PG 16:1_22:6

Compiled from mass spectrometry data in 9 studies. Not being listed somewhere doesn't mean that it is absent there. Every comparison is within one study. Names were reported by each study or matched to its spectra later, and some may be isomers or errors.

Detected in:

* liver (Mus musculus); 4 studies
* Abram cells (Canis lupus familiaris); 1 study
* Angus cells (Canis lupus familiaris); 1 study
* Bliley cells (Canis lupus familiaris); 1 study
* CML10C2 cells (Canis lupus familiaris); 1 study
* CML6M cells (Canis lupus familiaris); 1 study
* CMT12 cells (Canis lupus familiaris); 1 study
* CMT27 cells (Canis lupus familiaris); 1 study
* CTAC cells (Canis lupus familiaris); 1 study
* Cindy-HSA cells (Canis lupus familiaris); 1 study
* D17 cells (Canis lupus familiaris); 1 study
* DH82 cells (Canis lupus familiaris); 1 study
* Den-HSA cells (Canis lupus familiaris); 1 study
* Gracie cells (Canis lupus familiaris); 1 study
* HMPOS cells (Canis lupus familiaris); 1 study
* Jones cells (Canis lupus familiaris); 1 study
* Kinsey cells (Canis lupus familiaris); 1 study
* McKinley cells (Canis lupus familiaris); 1 study
* Nike cells (Canis lupus familiaris); 1 study
* OS24 cells (Canis lupus familiaris); 1 study
* OSA8 cells (Canis lupus familiaris); 1 study
* PARKS cells (Canis lupus familiaris); 1 study
* SB cells (Canis lupus familiaris); 1 study
* STSA-1 cells (Canis lupus familiaris); 1 study
* Tyler1 cells (Canis lupus familiaris); 1 study
* Tyler2 cells (Canis lupus familiaris); 1 study
* Yamane cells (Canis lupus familiaris); 1 study
* A549 cells (Homo sapiens); 1 study
* A549 cells (Homo sapiens with Rickettsia parkeri); 1 study
* RCC4 cells (Homo sapiens); 1 study
* retina (Mus musculus); 1 study
* liver tumor (Mus musculus); 1 study
* bone marrow-derived macrophages (Mus musculus); 1 study

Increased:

* LPS plus IFNγ vs untreated, in bone marrow-derived macrophages from mice: 4.5x (n=4)
* Fads2 knockout vs wild type, in liver of 8-10 week old male C57BL/6J mice: 2.7x (n=3)